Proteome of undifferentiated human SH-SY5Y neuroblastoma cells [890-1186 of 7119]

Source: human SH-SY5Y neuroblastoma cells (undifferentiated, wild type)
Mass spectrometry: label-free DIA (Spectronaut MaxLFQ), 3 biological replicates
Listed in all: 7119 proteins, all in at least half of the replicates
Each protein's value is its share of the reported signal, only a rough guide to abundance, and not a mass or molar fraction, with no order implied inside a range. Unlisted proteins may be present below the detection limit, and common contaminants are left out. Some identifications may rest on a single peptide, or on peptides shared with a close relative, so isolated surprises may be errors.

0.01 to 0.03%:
Symbol,Protein
A0A096LPI6,"readthrough, Utp12 domain-containing protein"
ABCF1,ATP-binding cassette sub-family F member 1
ABCF2,ATP-binding cassette sub-family F member 2
ACADVL,"Very long-chain specific acyl-CoA dehydrogenase, mitochondrial"
ACIN1,"Isoform of Q9UKV3, Apoptotic chromatin condensation inducer in the nucleus"
ACO2,"Aconitate hydratase, mitochondrial"
ACOT1,Acyl-coenzyme A thioesterase 1
ADAR,Double-stranded RNA-specific adenosine deaminase
AIFM1,"Apoptosis-inducing factor 1, mitochondrial"
AIMP2,Aminoacyl tRNA synthase complex-interacting multifunctional protein 2
AIP,AH receptor-interacting protein
AK3,"GTP:AMP phosphotransferase AK3, mitochondrial"
ALDOC,Fructose-bisphosphate aldolase C
ANXA7,Annexin A7
AP3M2,AP-3 complex subunit mu-2
ARL6IP5,PRA1 family protein 3
ARPC3,Actin-related protein 2/3 complex subunit 3
ARPC5L,Actin-related protein 2/3 complex subunit 5-like protein
ARPP19,cAMP-regulated phosphoprotein 19
ATAD3A,ATPase family AAA domain-containing protein 3A
ATF6B,Cyclic AMP-dependent transcription factor ATF-6 beta
ATOX1,Copper transport protein ATOX1
ATP1B3,Sodium/potassium-transporting ATPase subunit beta-3
ATP5F1D,"ATP synthase F(1) complex subunit delta, mitochondrial"
ATP5MJ,"ATP synthase F(0) complex subunit j, mitochondrial"
ATP6V1A,V-type proton ATPase catalytic subunit A
ATP6V1E1,V-type proton ATPase subunit E 1
BAG6,Large proline-rich protein BAG6
BAX,Apoptosis regulator BAX
BCAT1,"Branched-chain-amino-acid aminotransferase, cytosolic"
BTF3L4,Transcription factor BTF3 homolog 4
BYSL,Bystin
C6orf47,Uncharacterized protein C6orf47
CAND2,Cullin-associated NEDD8-dissociated protein 2
CAPRIN1,Caprin-1
CARHSP1,Calcium-regulated heat-stable protein 1
CARS1,"Cysteine--tRNA ligase, cytoplasmic"
CBX5,Chromobox protein homolog 5
CCDC124,Coiled-coil domain-containing protein 124
CD2BP2,CD2 antigen cytoplasmic tail-binding protein 2
CD63,CD63 antigen
CDK11B,Cyclin-dependent kinase 11B
CDK5,Cyclin-dependent kinase 5
CELF1,CUGBP Elav-like family member 1
CEP170,Centrosomal protein of 170 kDa
CHLSN,Protein cholesin
CIAPIN1,Anamorsin
CIRBP,Cold-inducible RNA-binding protein
CKAP4,Cytoskeleton-associated protein 4
CKAP5,Cytoskeleton-associated protein 5
CLASP2,"Isoform of O75122, CLIP-associating protein 2"
CLP1,Polyribonucleotide 5'-hydroxyl-kinase Clp1
CNP,"2',3'-cyclic-nucleotide 3'-phosphodiesterase"
COPG1,Coatomer subunit gamma-1
COPG2,Coatomer subunit gamma-2
CORO1B,Coronin-1B
CORO1C,Coronin-1C
CPNE1,Copine-1
CRABP1,Cellular retinoic acid-binding protein 1
CSDE1,Cold shock domain-containing protein E1
CSNK2A1,Casein kinase II subunit alpha
CSTF2,Cleavage stimulation factor subunit 2
CTNNA1,Catenin alpha-1
CTSC,Dipeptidyl peptidase 1
CUL1,Cullin-1
CYB5R3,NADH-cytochrome b5 reductase 3
CYC1,"Cytochrome c1, heme protein, mitochondrial"
CYGB,Cytoglobin
DARS2,"Aspartate--tRNA ligase, mitochondrial"
DCTN1,Dynactin subunit 1
DDAH1,"N(G),N(G)-dimethylarginine dimethylaminohydrolase 1"
DDX18,ATP-dependent RNA helicase DDX18
DHX16,Pre-mRNA-splicing factor ATP-dependent RNA helicase DHX16
DHX30,ATP-dependent RNA helicase DHX30
DIABLO,Diablo IAP-binding mitochondrial protein
DIS3,Exosome complex exonuclease RRP44
DKC1,H/ACA ribonucleoprotein complex subunit DKC1
DNAJA2,DnaJ homolog subfamily A member 2
DNAJB1,DnaJ homolog subfamily B member 1
DNAJC9,DnaJ homolog subfamily C member 9
DSTN,Destrin
DTYMK,Thymidylate kinase
DYNC1I2,Cytoplasmic dynein 1 intermediate chain 2
DYNC1LI2,Cytoplasmic dynein 1 light intermediate chain 2
ECHS1,"Enoyl-CoA hydratase, mitochondrial"
EIF1AY/EIF1AX,"Eukaryotic translation initiation factor 1A, Y-chromosomal"
EIF2A,Eukaryotic translation initiation factor 2A
EIF3J,Eukaryotic translation initiation factor 3 subunit J
EIF3L,Eukaryotic translation initiation factor 3 subunit L
EIF3M,Eukaryotic translation initiation factor 3 subunit M
EIF4E,Eukaryotic translation initiation factor 4E
EIF5B,Eukaryotic translation initiation factor 5B
ELAC2,Zinc phosphodiesterase ELAC protein 2
ELOC,Elongin-C
EMD,Emerin
ENAH,Protein enabled homolog
ERO1A,ERO1-like protein alpha
ERP44,Endoplasmic reticulum resident protein 44
ESD,S-formylglutathione hydrolase
ESYT1,Extended synaptotagmin-1
FAM98B,Protein FAM98B
FARP2,"FERM, ARHGEF and pleckstrin domain-containing protein 2"
FARSB,Phenylalanine--tRNA ligase beta subunit
FERMT2,Fermitin family homolog 2
FIP1L1,Pre-mRNA 3'-end-processing factor FIP1
FKBP2,Peptidyl-prolyl cis-trans isomerase FKBP2
FKBP3,Peptidyl-prolyl cis-trans isomerase FKBP3
FKBP8,Peptidyl-prolyl cis-trans isomerase FKBP8
FLOT1,Flotillin-1
FMNL2,Formin-like protein 2
FOXRED1,FAD-dependent oxidoreductase domain-containing protein 1
GFM1,"Elongation factor G, mitochondrial"
GGCT,Gamma-glutamylcyclotransferase
GNA11,Guanine nucleotide-binding protein subunit alpha-11
GNB4,Guanine nucleotide-binding protein subunit beta-4
GNG12,Guanine nucleotide-binding protein G(I)/G(S)/G(O) subunit gamma-12
GNG2,Guanine nucleotide-binding protein G(I)/G(S)/G(O) subunit gamma-2
GNL1,Guanine nucleotide-binding protein-like 1
GOT1,"Aspartate aminotransferase, cytoplasmic"
GPX1,Glutathione peroxidase 1
GRPEL1,"GrpE protein homolog 1, mitochondrial"
GSS,Glutathione synthetase
GTPBP4,GTP-binding protein 4
GUF1,"Translation factor GUF1, mitochondrial"
H2AX,Histone H2AX
HAT1,Histone acetyltransferase type B catalytic subunit
HCFC1,Host cell factor 1
HPRT1,Hypoxanthine-guanine phosphoribosyltransferase
HSD17B4,Peroxisomal multifunctional enzyme type 2
HSPA6,Heat shock 70 kDa protein 6
HSPBP1,Hsp70-binding protein 1
IMPDH1,Inosine-5'-monophosphate dehydrogenase 1
INTS11,Integrator complex subunit 11
IPO4,Importin-4
ITPA,Inosine triphosphate pyrophosphatase
KIF21A,Kinesin-like protein KIF21A
KIF2A,Kinesin-like protein KIF2A
KLC1,"Isoform of Q07866, Kinesin light chain"
KYAT3,Kynurenine--oxoglutarate transaminase 3
LBR,Delta(14)-sterol reductase LBR
LETM1,Mitochondrial proton/calcium exchanger protein
LIN7C,Protein lin-7 homolog C
LMAN1,Protein ERGIC-53
LTA4H,Leukotriene A-4 hydrolase
LTN1,E3 ubiquitin-protein ligase listerin
LUC7L,Putative RNA-binding protein Luc7-like 1
LUC7L3,Luc7-like protein 3
LYPLA1,Acyl-protein thioesterase 1
MAGED2,Melanoma-associated antigen D2
MCTS1,Malignant T-cell-amplified sequence 1
ME2,"NAD-dependent malic enzyme, mitochondrial"
MRPS27,Small ribosomal subunit protein mS27
MSH2,DNA mismatch repair protein Msh2
MSH6,DNA mismatch repair protein Msh6
MTAP,S-methyl-5'-thioadenosine phosphorylase
MYO1B,Unconventional myosin-Ib
NAA15,"N-alpha-acetyltransferase 15, NatA auxiliary subunit"
NACAD,NAC-alpha domain-containing protein 1
NANS,N-acetylneuraminate-9-phosphate synthase
NAPA,Alpha-soluble NSF attachment protein
NAT10,RNA cytidine acetyltransferase
NCBP1,Nuclear cap-binding protein subunit 1
NDUFA2,NADH dehydrogenase [ubiquinone] 1 alpha subcomplex subunit 2
NDUFA4,Cytochrome c oxidase subunit NDUFA4
NDUFA5,NADH dehydrogenase [ubiquinone] 1 alpha subcomplex subunit 5
NDUFB6,NADH dehydrogenase [ubiquinone] 1 beta subcomplex subunit 6
NDUFS1,"NADH-ubiquinone oxidoreductase 75 kDa subunit, mitochondrial"
NOC2L,Nucleolar complex protein 2 homolog
NOP2,28S rRNA (cytosine(4447)-C(5))-methyltransferase
NOP58,Nucleolar protein 58
NSFL1C,NSFL1 cofactor p47
NUDT21,Cleavage and polyadenylation specificity factor subunit 5
NUP107,Nuclear pore complex protein Nup107
NUP153,Nuclear pore complex protein Nup153
NUP210,Nuclear pore membrane glycoprotein 210
NUP214,Nuclear pore complex protein Nup214
OAT,"Ornithine aminotransferase, mitochondrial"
PABPC4,Polyadenylate-binding protein 4
PABPN1,Polyadenylate-binding protein 2
PAFAH1B3,Platelet-activating factor acetylhydrolase IB subunit alpha1
PAIP1,Polyadenylate-binding protein-interacting protein 1
PCBD2,Pterin-4-alpha-carbinolamine dehydratase 2
PCMT1,Protein-L-isoaspartate(D-aspartate) O-methyltransferase
PDCD4,Programmed cell death protein 4
PDCD5,Programmed cell death protein 5
PDE6D,"Retinal rod rhodopsin-sensitive cGMP 3',5'-cyclic phosphodiesterase subunit delta"
PDLIM5,PDZ and LIM domain protein 5
PFDN1,Prefoldin subunit 1
PGLS,6-phosphogluconolactonase
PIN1,Peptidyl-prolyl cis-trans isomerase NIMA-interacting 1
PIN4,Peptidyl-prolyl cis-trans isomerase NIMA-interacting 4
PITPNB,Phosphatidylinositol transfer protein beta isoform
PITRM1,"Presequence protease, mitochondrial"
PLAA,Phospholipase A-2-activating protein
PLOD3,Multifunctional procollagen lysine hydroxylase and glycosyltransferase LH3
PLS3,Plastin-3
PMPCB,Mitochondrial-processing peptidase subunit beta
PNN,Pinin
POLR3D,DNA-directed RNA polymerase III subunit RPC4
PPID,Peptidyl-prolyl cis-trans isomerase D
PPME1,Protein phosphatase methylesterase 1
PPP1CC,Serine/threonine-protein phosphatase PP1-gamma catalytic subunit
PPP1R7,Protein phosphatase 1 regulatory subunit 7
PPP3CA,Protein phosphatase 3 catalytic subunit alpha
PPP6C,Serine/threonine-protein phosphatase 6 catalytic subunit
PRPF3,U4/U6 small nuclear ribonucleoprotein Prp3
PRPF31,U4/U6 small nuclear ribonucleoprotein Prp31
PRPF4,U4/U6 small nuclear ribonucleoprotein Prp4
PRPF6,Pre-mRNA-processing factor 6
PRRC2C,Protein PRRC2C
PRXL2A,Peroxiredoxin-like 2A
PSIP1,PC4 and SFRS1-interacting protein
PSMA2,Proteasome subunit alpha type-2
PSMA3,Proteasome subunit alpha type-3
PSMA6,Proteasome subunit alpha type-6
PSMB7,Proteasome subunit beta type-7
PSMD1,26S proteasome non-ATPase regulatory subunit 1
PSMD8,26S proteasome non-ATPase regulatory subunit 8
PSME2,Proteasome activator complex subunit 2
PTPA,"Isoform of Q15257, Serine/threonine-protein phosphatase 2A activator"
PYCR1,"Pyrroline-5-carboxylate reductase 1, mitochondrial"
PYGB,"Glycogen phosphorylase, brain form"
QKI,KH domain-containing RNA-binding protein QKI
RAB14,Ras-related protein Rab-14
RB1,Retinoblastoma-associated protein
RBFOX2,RNA binding protein fox-1 homolog 2
RBM4,RNA-binding protein 4
RCN2,Reticulocalbin-2
RFC4,Replication factor C subunit 4
RNPEP,Aminopeptidase B
RO60,RNA-binding protein RO60
RPRD1A,Regulation of nuclear pre-mRNA domain-containing protein 1A
RPS10P5,Putative ribosomal protein eS10-like
RRP12,RRP12-like protein
S100A10,Protein S100-A10
SCAMP3,Secretory carrier-associated membrane protein 3
SCARB2,Lysosome membrane protein 2
SCCPDH,Saccharopine dehydrogenase-like oxidoreductase
SCP2,Sterol carrier protein 2
SEC22B,Vesicle-trafficking protein SEC22b
SEC23B,Protein transport protein Sec23B
SEC24C,Protein transport protein Sec24C
SEC31A,Protein transport protein Sec31A
SGTA,Small glutamine-rich tetratricopeptide repeat-containing protein alpha
SH3BGRL3,SH3 domain-binding glutamic acid-rich-like protein 3
SH3PXD2B,SH3 and PX domain-containing protein 2B
SLC1A5,Neutral amino acid transporter B(0)
SLC25A12,"Electrogenic aspartate/glutamate antiporter SLC25A12, mitochondrial"
SLC25A24,Mitochondrial adenyl nucleotide antiporter SLC25A24
SLC35F2,Solute carrier family 35 member F2
SMARCA1,SWI/SNF-related matrix-associated actin-dependent regulator of chromatin subfamily A member 1
SMARCA5,SWI/SNF-related matrix-associated actin-dependent regulator of chromatin subfamily A member 5
SMC1A,Structural maintenance of chromosomes protein 1A
SMN1,Survival motor neuron protein
SMU1,WD40 repeat-containing protein SMU1
SNRNP40,U5 small nuclear ribonucleoprotein 40 kDa protein
SNRPD1,Small nuclear ribonucleoprotein Sm D1
SPCS2,Signal peptidase complex subunit 2
SRP68,Signal recognition particle subunit SRP68
SRPK2,SRSF protein kinase 2
SRRM1,Serine/arginine repetitive matrix protein 1
SSR1,Translocon-associated protein subunit alpha
STAT1,Signal transducer and activator of transcription 1-alpha/beta
STAU1,Double-stranded RNA-binding protein Staufen homolog 1
SUGT1,Protein SGT1 homolog
SUMO1,Small ubiquitin-related modifier 1
SYNPO2,Synaptopodin-2
TARS1,"Threonine--tRNA ligase 1, cytoplasmic"
TBCD,Tubulin-specific chaperone D
TCERG1,"Isoform of O14776, Transcription elongation regulator 1"
TIA1,Cytotoxic granule associated RNA binding protein TIA1
TLN2,Talin-2
TMEM109,Voltage-gated monoatomic cation channel TMEM109
TMOD3,Tropomodulin-3
TMSB15A/TMSB15B,Thymosin beta-15A
TOMM34,Mitochondrial import receptor subunit TOM34
TOMM40,Mitochondrial import receptor subunit TOM40 homolog
TPP2,Tripeptidyl-peptidase 2
TRIP11,Thyroid receptor-interacting protein 11
TRIP13,Pachytene checkpoint protein 2 homolog
TRMT10C,tRNA methyltransferase 10 homolog C
UBA6,Ubiquitin-like modifier-activating enzyme 6
UBE2Q1,Ubiquitin-conjugating enzyme E2 Q1
UCHL5,Ubiquitin carboxyl-terminal hydrolase isozyme L5
UGDH,UDP-glucose 6-dehydrogenase
UGGT1,UDP-glucose:glycoprotein glucosyltransferase 1
UPF1,Regulator of nonsense transcripts 1
UQCRC1,"Cytochrome b-c1 complex subunit 1, mitochondrial"
UQCRC2,"Cytochrome b-c1 complex subunit 2, mitochondrial"
USO1,General vesicular transport factor p115
VBP1,Prefoldin subunit 3
WARS1,"Tryptophan--tRNA ligase, cytoplasmic"
WDPCP,WD repeat-containing and planar cell polarity effector protein fritz homolog
WDR18,WD repeat-containing protein 18
WDR77,Methylosome protein WDR77
YKT6,Synaptobrevin homolog YKT6
ZYX,Zyxin